**Kif3a Kinesin-like protein KIF3A in Mus musculus**

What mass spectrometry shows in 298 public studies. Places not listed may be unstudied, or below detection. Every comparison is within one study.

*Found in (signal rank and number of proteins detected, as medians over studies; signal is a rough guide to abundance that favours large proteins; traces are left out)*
* cortical neurons (Mus musculus with West Nile virus): no. 860 of 4800 (1 study)
* thalamus: no. 1600 of 8800 (1 study)
* round spermatids: no. 1400 of 6100 (2 studies, 960 to 1800)
* midbrain: no. 1300 of 5100 (1 study)
* Hepa 1-6 cells: no. 1700 of 7800 (1 study)
* B16 cells: no. 1500 of 5600 (1 study)
* primary neurons: no. 1900 of 9200 (1 study)
* late 2-cell embryo: no. 1500 of 5200 (2 studies, 760 to 2200)
* hippocampal neurons: no. 1800 of 7300 (2 studies, 1600 to 1900)
* prefrontal cortex: no. 1600 of 5600 (4 studies, 1400 to 2600)
* cortical neurons: no. 1500 of 5200 (8 studies, middle half 1100 to 2300)
* late 1-cell embryo: no. 1500 of 5200 (2 studies, 840 to 2200)
* cortical astrocytes: no. 1800 of 6500 (1 study)
* IMG microglial cells: no. 1900 of 7700 (2 studies, 960 to 2900)
* cerebral cortex: no. 1600 of 5000 (13 studies, middle half 1400 to 2200)
* MII oocytes: no. 1600 of 5200 (2 studies, 1200 to 2100)
* cultured hippocampal neurons: no. 1500 of 4400 (1 study)
* testis: no. 1700 of 5500 (8 studies, middle half 1100 to 2300)
* olfactory bulb: no. 1800 of 5200 (2 studies, 1700 to 1800)
* forebrain: no. 2200 of 7600 (1 study)
* B16-F10 cells: no. 2200 of 7400 (1 study)
* striatum: no. 1900 of 5700 (7 studies, 810 to 3400)
* ML-1 cells: no. 2200 of 7000 (1 study)
* dentate gyrus: no. 1800 of 4700 (1 study)
* podocytes: no. 2300 of 7400 (1 study)
* frontal cortex: no. 2000 of 5400 (2 studies, 1700 to 2200)
* NSC-34 cells: no. 2100 of 6300 (1 study)
* hippocampus: no. 1800 of 4500 (33 studies, middle half 1500 to 2300)
* brain: no. 2100 of 5700 (36 studies, middle half 1500 to 2300)
* Purkinje cells: no. 1400 of 2600 (1 study)
* E0771 cells: no. 2100 of 6000 (1 study)
* MH22a cells: no. 2200 of 6300 (1 study)
* lens: no. 1500 of 3100 (2 studies, 1400 to 1700)
* lung adenocarcinoma cells: no. 2100 of 5500 (1 study)
* nucleus accumbens: no. 2100 of 5400 (1 study)
* cortico-hippocampal neurons: no. 1800 of 3800 (1 study)
* dorsal root ganglion: no. 2600 of 7900 (3 studies, 1200 to 2800)
* C2C12 cells: no. 2400 of 6100 (2 studies, 2200 to 2500)
* hypothalamus: no. 2400 of 6200 (6 studies, 1400 to 2800)
* mini-oocytes: no. 2400 of 6000 (1 study)
* spinal cord: no. 2300 of 5400 (2 studies, 1800 to 2700)
* bone marrow-derived macrophages: no. 2400 of 6200 (8 studies, middle half 2000 to 3100)
* cortical cultures (Mus musculus with Human alphaherpesvirus 1): no. 2000 of 4100 (1 study)
* retina: no. 2300 of 5400 (6 studies, 1200 to 3200)
* Th2 cells: no. 2600 of 7200 (2 studies, 2400 to 2800)
* embryo head: no. 2700 of 7400 (1 study)
* sciatic nerve: no. 2600 of 6700 (4 studies, 2100 to 3400)
* spinal cord stem cell cultures: no. 2200 of 4900 (1 study)
* cerebellum: no. 2400 of 5700 (8 studies, middle half 2300 to 2900)
* primary myoblasts: no. 2500 of 6000 (1 study)
* embryonic cerebral cortex: no. 2500 of 6200 (2 studies, 2100 to 3000)
* Hoxb8-derived macrophages: no. 2100 of 4300 (1 study)
* preosteoclasts: no. 2400 of 5600 (1 study)
* spermatocytes: no. 2800 of 7000 (1 study)
* cortical cultures: no. 2200 of 4200 (1 study)
* cortex: no. 2200 of 4200 (1 study)
* lymph node T cells: no. 2900 of 7000 (1 study)
* alveolar type 2 cells: no. 2100 of 3700 (1 study)
* glomeruli: no. 3500 of 9700 (1 study)
* N9 microglia: no. 2800 of 6300 (1 study)
* LLC cells: no. 2600 of 5500 (1 study)
* pancreatic cancer organoids: no. 2600 of 5100 (1 study)
* lung fibroblasts: no. 3000 of 7100 (1 study)
* embryonic fibroblasts: no. 2900 of 6600 (12 studies, middle half 2300 to 3600)
* BV-2 cells: no. 3000 of 7100 (2 studies, 3000 to 3100)
* spermatogonia: no. 3100 of 7300 (1 study)
* fibroblasts: no. 3300 of 7900 (1 study)
* forebrain excitatory neurons: no. 2500 of 4700 (1 study)
* iKras PDAC cells: no. 2700 of 5100 (1 study)
* neural retina: no. 3000 of 6200 (2 studies, 2900 to 3100)
* macrophages: no. 2800 of 5500 (2 studies, 2400 to 3300)
* cultured microglia: no. 3200 of 7000 (1 study)
* hippocampal CA pyramidal cell layer: no. 2400 of 3800 (1 study)
* full-grown oocytes: no. 2500 of 4200 (1 study)
* immortalized bone marrow-derived macrophages: no. 2400 of 3900 (4 studies, 1800 to 2900)
* cancer-associated fibroblasts: no. 2900 of 5500 (1 study)
* T cells: no. 3400 of 7400 (1 study)
* pancreas: no. 3400 of 7400 (2 studies, 2900 to 3900)
* calvaria: no. 2700 of 4600 (1 study)
* CD8+ T cells: no. 3500 of 7700 (3 studies, 600 to 4900)
* brain endothelial cells: no. 3400 of 7200 (1 study)
* epididymal white adipose tissue: no. 2700 of 4600 (2 studies)
* bone marrow inflammatory monocytes: no. 3300 of 6700 (1 study)
* pancreatic islets: no. 3400 of 7200 (4 studies, 2900 to 3700)
* somites: no. 3500 of 7500 (1 study)
* diaphragm: no. 3200 of 6100 (1 study)
* anterior presomitic mesoderm: no. 3600 of 7500 (1 study)
* spinal cord macrophages: no. 3800 of 8400 (1 study)
* reprogrammed hepatocytes: no. 2600 of 3800 (1 study)
* adipose tissue: no. 3400 of 6500 (1 study)
* calvarial osteoblasts: no. 3000 of 4800 (1 study)
* LM3 cells: no. 3300 of 5800 (1 study)
* visceral adipose tissue: no. 4000 of 8700 (1 study)
* pericytes: no. 3000 of 5000 (1 study)
* liver: no. 3500 of 6700 (10 studies, middle half 3100 to 4600)
* ovary: no. 3800 of 7900 (1 study)
* kidney: no. 3800 of 7400 (5 studies, 2400 to 5700)
* peritoneal macrophages: no. 3700 of 6800 (1 study)
* posterior presomitic mesoderm: no. 3800 of 7400 (1 study)
* muscle stem cells: no. 3700 of 6900 (1 study)
* bEnd.3 cells: no. 3300 of 5600 (1 study)
* neuroblastoma tumor: no. 4100 of 8200 (2 studies, 3900 to 4200)
* subcutaneous adipose tissue: no. 4200 of 8700 (1 study)
* Th17 cells: no. 3500 of 6000 (1 study)
* B cells: no. 3900 of 7500 (1 study)
* tenocytes: no. 3700 of 6200 (1 study)
* small cell lung cancer cells: no. 3600 of 5700 (1 study)
* mammary xenograft tumor (Homo sapiens with Mus musculus): no. 4200 of 8100 (1 study)
* mIMCD3 cells: no. 3500 of 5400 (1 study)
* neocortex: no. 3400 of 5100 (1 study)
* lung tumor: no. 3600 of 5500 (1 study)
* kidney tubules: no. 3900 of 6600 (1 study)
* pelvis: no. 3800 of 6100 (1 study)
* immortalized macrophages: no. 3400 of 4900 (1 study)
* heart left ventricle: no. 3500 of 5100 (1 study)
* microglia: no. 4100 of 7000 (5 studies, 3400 to 6500)
* gastruloids: no. 3700 of 5500 (1 study)
* NIH-3T3 cells: no. 3600 of 5300 (4 studies, 2200 to 4100)
* brown adipose tissue: no. 4500 of 7900 (1 study)
* thoracic aorta: no. 4500 of 7900 (1 study)
* hepatoma cells: no. 4700 of 8600 (1 study)
* liver sinusoidal endothelial cells: no. 4100 of 6500 (1 study)
* hematopoietic progenitor cells: no. 4200 of 6600 (1 study)
* kidney glomerulus: no. 4800 of 8800 (1 study)
* mast cells: no. 4200 of 6600 (1 study)
* colon epithelial cells: no. 4700 of 7700 (1 study)
* lung: no. 4500 of 7000 (9 studies, middle half 3900 to 4600)
* femur: no. 4200 of 6200 (1 study)
* spleen: no. 4400 of 6600 (3 studies, 3000 to 5000)
* stomach: no. 4700 of 7100 (1 study)
* gonadal white adipocytes: no. 4900 of 7600 (1 study)
* embryonic stem cells: no. 4900 of 7200 (3 studies, 2800 to 5500)
* thymus: no. 5300 of 8000 (1 study)
* blood progenitor cells: no. 5600 of 8300 (1 study)

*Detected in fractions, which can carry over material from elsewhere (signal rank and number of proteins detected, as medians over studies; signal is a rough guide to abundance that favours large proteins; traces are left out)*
* hippocampus, cytosol: no. 870 of 7800 (1 study)
* cerebral cortex, cytosol: no. 920 of 8200 (1 study)
* cortical neuron neurites, neurites: no. 940 of 4500 (1 study)
* cerebral cortex, synaptoneurosomes: no. 1500 of 8600 (1 study)
* cerebral cortex, synaptosomes: no. 1500 of 6400 (2 studies, 1400 to 1500)
* cortical neuron soma, soma: no. 1400 of 5800 (1 study)
* hippocampus, synaptosomes: no. 1600 of 6400 (2 studies, 1400 to 1800)

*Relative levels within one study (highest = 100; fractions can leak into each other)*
* brain 100, kidney 49, liver 33
* BV-2 cells 100, cultured microglia 97, microglia 31
* brain 100, kidney 40, liver 31
* brain 100, spleen 47, lung 44, stomach 43, down to liver 28
* sciatic nerve 100, dorsal root ganglion 76, dorsal spinal cord 50, paw skin 22
* fractions of neural stem cells: cytosol 100, whole 76, nucleus 47
* fractions of 4T1 cells: large extracellular vesicles 100, small extracellular vesicles 69, 2800 g pellet 54, blebbisomes 47

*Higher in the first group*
* TLR9 ligand added vs none, in wild-type B cells stimulated with anti-IgM and anti-CD40 [splenic CD23+ B cells from mice, purified and stimulated in vitro]: 1.4x (n=4)
* TLR9 ligand added vs none, in Rock1 knockout B cells stimulated with anti-IgM and anti-CD40 [splenic CD23+ B cells from mice, purified and stimulated in vitro]: 1.4x (n=4)
* C. rodentium-attached vs non-attached cells, wild-type infection at 6 dpi [EpCAM+ colonic epithelial cells sorted from distal colon of C57BL/6 mice]: 1.5x (n=3)
* heterozygous Chchd10 mutant knock-in vs wild type [heart tissue of mice]: 1.3x (n=4)
* Pam3CSK4 (100 ng/mL, 6 h) vs untreated [immortalized bone-marrow-derived macrophages from mice]: 1.9x (n=3)
* hepatocyte Tsc1 knockout with RagA GTP vs wild type [livers of adult female mice after 24 h fasting]: 1.4x (n=4)
* hepatocyte-specific Atg7 knockout vs control [cytoplasmic fraction of livers from 3-month-old C57BL/6 mice]: 3.2x
* hepatocyte Atg7 knockout with p62 S351A vs control [cytoplasmic fraction of livers from 3-month-old C57BL/6 mice]: 2.3x
* 4F mini-oocytes (day 21) vs in vivo fully grown oocytes [oocyte-like cells (mini-oocytes) induced in culture from mouse embryonic stem cells vs fully grown oocytes collected from ovaries of mice]: 1.6x (n=3)
* early pachytene vs zygotene spermatocytes [sorted male germ cells from mouse testis]: 2.4x (n=3)

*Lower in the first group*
* trametinib plus nintedanib (3 days) vs untreated [secreted proteins in concentrated culture supernatant of mouse 9091 pancreatic cancer cells]: 2.4x (n=3)
* trametinib plus nintedanib (7 days) vs untreated [secreted proteins in concentrated culture supernatant of mouse 9091 pancreatic cancer cells]: 3.4x (n=3)
* 4 weeks vs 1 week of age [brain of C57BL/6J mice]: 1.6x (n=9)
* postnatal day 5 vs day 2 [oocytes isolated from mouse ovaries]: 1.8x (n=6)
* zygotene vs leptotene spermatocytes [sorted male germ cells from mouse testis]: 1.6x (n=3)

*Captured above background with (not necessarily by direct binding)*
* wild-type Cplx4 peptide pull-down vs SNARE-binding-deficient mutant Cplx4 peptide pull-down [Cplx4 peptide affinity purifications from detergent extracts of adult mouse retina]: 4.1x (n=6, technical repeats)
* R3 peptide pull-down vs A3 control peptide pull-down [pull-downs with biotinylated peptides from sciatic nerve axoplasm of mice]: quantified only in R3 peptide (n=3)
* EED pull-down from wild-type vs Eed knockout cells [anti-EED pull-downs from mouse trophoblast stem cells]: quantified only in wild type (n=3)

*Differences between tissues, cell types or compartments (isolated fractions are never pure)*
* kidney vs brain [Mus musculus]: 2.1x lower (n=2)
* kidney vs brain [Mus musculus]: 2.6x lower (n=2)
* kidney vs liver, ZT7 [Mus musculus nuclear extract]: 1.9x higher (n=3)
* kidney vs liver, ZT10 [Mus musculus nuclear extract]: 3x higher (n=3)
* liver vs brain [Mus musculus]: 3.1x lower (n=2)
* liver vs brain [Mus musculus]: 3.3x lower (n=2)
* lung vs liver, ZT7 [Mus musculus nuclear extract]: 1.7x higher (n=3)
* lung vs liver, ZT10 [Mus musculus nuclear extract]: 2.6x higher (n=3)
* nucleus vs whole cell input [mouse neural stem cells]: 1.6x lower (n=4)
* nucleus vs cytosol [mouse neural stem cells]: 2.1x lower (n=4)
* outer nuclear layer vs photoreceptor segments, in control mice [Mus musculus]: 2.2x lower (n=6)

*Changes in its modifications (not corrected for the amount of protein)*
* S38 phosphorylation (P28741): pilocarpine-induced status epilepticus vs mock treatment, both 4 h after, diazepam given to both [hippocampus of adult male C57BL/6N mice]: 1.3x higher (n=4)
* S38 phosphorylation (P28741): pilocarpine-induced status epilepticus vs mock treatment, both 24 h after, diazepam given to both [hippocampus of adult male C57BL/6N mice]: 1.6x higher (n=4)
* S687 phosphorylation (Q9Y496): 4OHT induction of cRAF-ErT2 (2 h) vs non-induced, both with DMSO [Erk1-knockout, Erk2-null mouse embryonic stem cells expressing analogue-sensitive Erk2 Q103A and inducible cRAF-ErT2]: 3.1x higher (n=3)
* S687 phosphorylation (Q9Y496): 1-NM-PP1 vs DMSO pretreatment, both with 4OHT induction [Erk1-knockout, Erk2-null mouse embryonic stem cells expressing analogue-sensitive Erk2 Q103A and inducible cRAF-ErT2]: 2.6x lower (n=3)
* S689 phosphorylation (P28741): 32 °C vs 37 °C, both in 350 mOsm/l medium [quiescent primary lung fibroblasts from mice, grown to confluence in culture]: 1.6x higher (n=2)
* S689 phosphorylation (P28741): norepinephrine (30 min) vs untreated [isolated pancreatic islets of mice]: 1.5x lower (n=3)
* T635 phosphorylation (P28741): Fgfr2 lacking exon 18 overexpression vs GFP [mouse NMuMG mammary epithelial cells stably expressing the indicated construct]: 1.8x lower (n=4)
* T635 phosphorylation (P28741): Fgfr2 lacking exon 18 vs full-length Fgfr2 [mouse NMuMG mammary epithelial cells stably expressing the indicated construct]: 1.5x lower (n=4)
* T635 phosphorylation (P28741): Fgfr2 lacking exon 18 fused to Bicc1 vs full-length Fgfr2 fused to Bicc1 [mouse NMuMG mammary epithelial cells stably expressing the indicated construct]: 1.8x lower (n=3)